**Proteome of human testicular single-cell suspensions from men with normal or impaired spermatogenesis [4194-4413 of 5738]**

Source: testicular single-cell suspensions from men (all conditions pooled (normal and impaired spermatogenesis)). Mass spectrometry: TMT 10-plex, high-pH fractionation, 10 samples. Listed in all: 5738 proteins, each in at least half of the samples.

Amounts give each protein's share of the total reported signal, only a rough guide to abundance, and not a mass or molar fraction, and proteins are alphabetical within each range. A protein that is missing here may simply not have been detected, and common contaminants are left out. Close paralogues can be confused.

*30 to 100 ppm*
Symbol	Description
ABCB8	Mitochondrial potassium channel ATP-binding subunit
ABR	Active breakpoint cluster region-related protein
AFG2B	ATPase family gene 2 protein homolog B
AHNAK2	Protein AHNAK2
AKAP8	A-kinase anchor protein 8
AKR1C3	Aldo-keto reductase family 1 member C3
AKT2	RAC-beta serine/threonine-protein kinase
ALG2	Alpha-1,3/1,6-mannosyltransferase ALG2
ANAPC2	Anaphase-promoting complex subunit 2
ANAPC4	Anaphase-promoting complex subunit 4
ANAPC7	Anaphase-promoting complex subunit 7
APTX	Aprataxin
ARSA	Arylsulfatase A
ARVCF	Splicing regulator ARVCF
ASL	Argininosuccinate lyase
ATG2B	Autophagy-related protein 2 homolog B
ATP6V1G1	V-type proton ATPase subunit G 1
BCAR1	Breast cancer anti-estrogen resistance protein 1
BCAS3	BCAS3 microtubule associated cell migration factor
BCS1L	Mitochondrial chaperone BCS1
BRAF	Serine/threonine-protein kinase B-raf
BRD3	Bromodomain-containing protein 3
BTD	Biotinidase
C11orf96	Uncharacterized protein C11orf96
C16orf86	Uncharacterized protein C16orf86
C2orf88	Small membrane A-kinase anchor protein
CA5B	Carbonic anhydrase 5B, mitochondrial
CBR4	3-oxoacyl-[acyl-carrier-protein] reductase
CCDC12	Coiled-coil domain-containing protein 12
CCDC22	Coiled-coil domain-containing protein 22
CCDC65	Dynein regulatory complex subunit 2
CD99	CD99 antigen
CDH11	Cadherin-11
CFAP20	Cilia- and flagella-associated protein 20
CKS1B	Cyclin-dependent kinases regulatory subunit 1
CPSF4	Cleavage and polyadenylation specificity factor subunit 4
CREB1/ATF1	Cyclic AMP-responsive element-binding protein 1
CREBBP	CREB-binding protein
CRISP2	Cysteine-rich secretory protein 2
CTIF	CBP80/20-dependent translation initiation factor
CTSF	Cathepsin F
CUTA	Protein CutA
CUTC	Copper homeostasis protein cutC homolog
CXorf38	Uncharacterized protein CXorf38
CYFIP2	Cytoplasmic FMR1-interacting protein 2
DAAM1	Disheveled-associated activator of morphogenesis 1
DCAF5	DDB1- and CUL4-associated factor 5
DCTN6	Dynactin subunit 6
DGAT1	Diacylglycerol O-acyltransferase 1
DHX38	Pre-mRNA-splicing factor ATP-dependent RNA helicase PRP16
DMRTB1	Doublesex- and mab-3-related transcription factor B1
DNAJB12	DnaJ homolog subfamily B member 12
DNAJB2	DnaJ homolog subfamily B member 2
DOCK5	Dedicator of cytokinesis protein 5
DPY30	Protein dpy-30 homolog
DYNC2LI1	Cytoplasmic dynein 2 light intermediate chain 1
EFCAB14	EF-hand calcium-binding domain-containing protein 14
ELL	RNA polymerase II elongation factor ELL
ELMOD2	ELMO domain-containing protein 2
EMSY	BRCA2-interacting transcriptional repressor EMSY
ERC2	ERC protein 2
EVI5L	EVI5-like protein
EXOSC9	Exosome complex component RRP45
FAM209A	Protein FAM209A
FERRY3	Ferry endosomal RAB5 effector complex subunit 3
FITM2	Acyl-coenzyme A diphosphatase FITM2
FKBP11	Peptidyl-prolyl cis-trans isomerase FKBP11
FMNL3	Formin-like protein 3
FMR1NB	FMR1 neighbor protein
GABPB1	GA-binding protein subunit beta-1
GGT1	Glutathione hydrolase 1 proenzyme
GLE1	mRNA export factor GLE1
GNG5	Guanine nucleotide-binding protein G(I)/G(S)/G(O) subunit gamma-5
GOSR2	Golgi SNAP receptor complex member 2
GSTA1	Glutathione S-transferase A1
GSTT1	Glutathione S-transferase theta-1
HAUS1	HAUS augmin-like complex subunit 1
HAUS6	HAUS augmin-like complex subunit 6
HIKESHI	Protein Hikeshi
HSCB	Iron-sulfur cluster co-chaperone protein HscB
HSD17B3	17-beta-hydroxysteroid dehydrogenase type 3
HYI	Putative hydroxypyruvate isomerase
IBA57	Iron-sulfur cluster assembly factor IBA57, mitochondrial
IFT46	Intraflagellar transport protein 46 homolog
IKBIP	Inhibitor of nuclear factor kappa-B kinase-interacting protein
INTS13	Integrator complex subunit 13
IPO13	Importin-13
ITGB4	Integrin beta-4
KATNB1	Katanin p80 WD40 repeat-containing subunit B1
KIFBP	KIF-binding protein
KRT18	Keratin, type I cytoskeletal 18
LENG1	Leukocyte receptor cluster member 1
LENG8	Leukocyte receptor cluster member 8
LSM1	U6 snRNA-associated Sm-like protein LSm1
M6PR	Cation-dependent mannose-6-phosphate receptor
MACROD1	ADP-ribose glycohydrolase MACROD1
MAP7D3	MAP7 domain-containing protein 3
MAPK13	Mitogen-activated protein kinase 13
MAPKAP1	Target of rapamycin complex 2 subunit MAPKAP1
MBD2	Methyl-CpG-binding domain protein 2
MFSD10	Major facilitator superfamily domain-containing protein 10
MLST8	Target of rapamycin complex subunit LST8
MPHOSPH10	U3 small nucleolar ribonucleoprotein protein MPP10
MPZ	Myelin protein P0
MRPL13	Large ribosomal subunit protein uL13m
MRPL38	Large ribosomal subunit protein mL38
MRPL41	Large ribosomal subunit protein mL41
MRPL47	Large ribosomal subunit protein uL29m
MRPS16	Small ribosomal subunit protein bS16m
MRPS35	Small ribosomal subunit protein mS35
MRRF	Ribosome-recycling factor, mitochondrial
MTMR9	Myotubularin-related protein 9
MTR	Methionine synthase
NDUFB5	NADH dehydrogenase [ubiquinone] 1 beta subcomplex subunit 5, mitochondrial
NEK3	Serine/threonine-protein kinase Nek3
NFKB2	Nuclear factor NF-kappa-B p100 subunit
NME6	Nucleoside diphosphate kinase 6
NSRP1	Nuclear speckle splicing regulatory protein 1
NUBPL	Iron-sulfur cluster transfer protein NUBPL
NUDT15	Nucleotide triphosphate diphosphatase NUDT15
NUMB/NUMBL	Protein numb homolog
OSBPL1A	Oxysterol-binding protein-related protein 1
OSBPL9	Oxysterol-binding protein-related protein 9
OSGEP	tRNA N6-adenosine threonylcarbamoyltransferase
OSTF1	Osteoclast-stimulating factor 1
PARP4	Protein mono-ADP-ribosyltransferase PARP4
PAXX	Protein PAXX
PCBD1	Pterin-4-alpha-carbinolamine dehydratase
PDZD11	PDZ domain-containing protein 11
PEX16	Peroxisomal membrane protein PEX16
PEX5	Peroxisomal targeting signal 1 receptor
PFKFB4	6-phosphofructo-2-kinase/fructose-2,6-bisphosphatase 4
PHF1	PHD finger protein 1
PIGU	GPI-anchor transamidase component PIGU
PIKFYVE	1-phosphatidylinositol 3-phosphate 5-kinase
PIR	Pirin
PKN1	Serine/threonine-protein kinase N1
PLPP3	Phospholipid phosphatase 3
PNLDC1	Poly(A)-specific ribonuclease PNLDC1
POGLUT1	Protein O-glucosyltransferase 1
POLR1A	DNA-directed RNA polymerase I subunit RPA1
POLR3B	DNA-directed RNA polymerase III subunit RPC2
PPIL4	Peptidyl-prolyl cis-trans isomerase-like 4
PPIP5K2	Inositol hexakisphosphate and diphosphoinositol-pentakisphosphate kinase 2
PPP2R2D	Serine/threonine-protein phosphatase 2A 55 kDa regulatory subunit B delta isoform
PQBP1	Polyglutamine-binding protein 1
PRKACG	cAMP-dependent protein kinase catalytic subunit gamma
PSMB9	Proteasome subunit beta type-9
PSMC3IP	Homologous-pairing protein 2 homolog
PTBP3	Polypyrimidine tract-binding protein 3
PURB	Transcriptional regulator protein Pur-beta
PYCARD	Apoptosis-associated speck-like protein containing a CARD
RAB9A	Ras-related protein Rab-9A
RAVER1	Ribonucleoprotein PTB-binding 1
RB1	Retinoblastoma-associated protein
RBM6	RNA-binding protein 6
RIOX1	Ribosomal oxygenase 1
RIPK1	Receptor-interacting serine/threonine-protein kinase 1
RNASEH2B	Ribonuclease H2 subunit B
RRAGA/RRAGB	Ras-related GTP-binding protein A
RRP9	U3 small nucleolar RNA-interacting protein 2
RSBN1	Lysine-specific demethylase 9
SCAP	Sterol regulatory element-binding protein cleavage-activating protein
SCO1	Protein SCO1 homolog, mitochondrial
SCRN3	Secernin-3
SFRP1	Secreted frizzled-related protein 1
SFT2D3	Vesicle transport protein SFT2C
SHFL	Shiftless antiviral inhibitor of ribosomal frameshifting protein
SKA3	Spindle and kinetochore-associated protein 3
SLBP	Histone RNA hairpin-binding protein
SLC12A2	Solute carrier family 12 member 2
SLC17A5	Sialin
SLC29A1	Equilibrative nucleoside transporter 1
SLC2A1	Solute carrier family 2, facilitated glucose transporter member 1
SMARCD1	SWI/SNF-related matrix-associated actin-dependent regulator of chromatin subfamily D member 1
SMCR8	Guanine nucleotide exchange protein SMCR8
SNRPD1	Small nuclear ribonucleoprotein Sm D1
SNX12	Sorting nexin-12
SNX7	Sorting nexin-7
SPACA9	Sperm acrosome-associated protein 9
SPACDR	Sperm acrosome developmental regulator
SPAG4	Sperm-associated antigen 4 protein
SPG21	Maspardin
SPIN1/SPIN3	Spindlin-1
SSU72	RNA polymerase II subunit A C-terminal domain phosphatase SSU72
STK11	Serine/threonine-protein kinase STK11
STK25	Serine/threonine-protein kinase 25
SURF4	Surfeit locus protein 4
SYNGR1	Synaptogyrin-1
TAF7L	Transcription initiation factor TFIID subunit 7-like
TAOK2	Serine/threonine-protein kinase TAO2
TAX1BP3	Tax1-binding protein 3
TBC1D4	TBC1 domain family member 4
TBC1D7	TBC1 domain family member 7
TGIF2LX/TGIF2LY	Homeobox protein TGIF2LX
TIMM21	Mitochondrial import inner membrane translocase subunit Tim21
TIMM8B	Mitochondrial import inner membrane translocase subunit Tim8 B
TMCC1	Transmembrane and coiled-coil domains protein 1
TOMM5	Mitochondrial import receptor subunit TOM5 homolog
TOR1A	Torsin-1A
TP53BP2	Apoptosis-stimulating of p53 protein 2
TRAM1	Translocating chain-associated membrane protein 1
TRAPPC13	Trafficking protein particle complex subunit 13
TRIM71	E3 ubiquitin-protein ligase TRIM71
TRMT6	tRNA (adenine(58)-N(1))-methyltransferase non-catalytic subunit TRM6
TRMT61A	tRNA (adenine(58)-N(1))-methyltransferase catalytic subunit TRMT61A
TRPT1	tRNA 2'-phosphotransferase 1
TSTD1	Thiosulfate:glutathione sulfurtransferase
TTC38	Tetratricopeptide repeat protein 38
UBE2Z	Ubiquitin-conjugating enzyme E2 Z
UBN2	Ubinuclein-2
UNC119B	Protein unc-119 homolog B
UQCC1	Ubiquinol-cytochrome c reductase complex assembly factor 1
UQCR10	Cytochrome b-c1 complex subunit 9
VPS8	Vacuolar protein sorting-associated protein 8 homolog
VTI1B	Vesicle transport through interaction with t-SNAREs homolog 1B
WASH3P/WASH2P/WASH6P/…	Putative WAS protein family homolog 3
WRAP73	WD repeat-containing protein WRAP73
YIPF5	Protein YIPF5
YTHDF3	YTH domain-containing family protein 3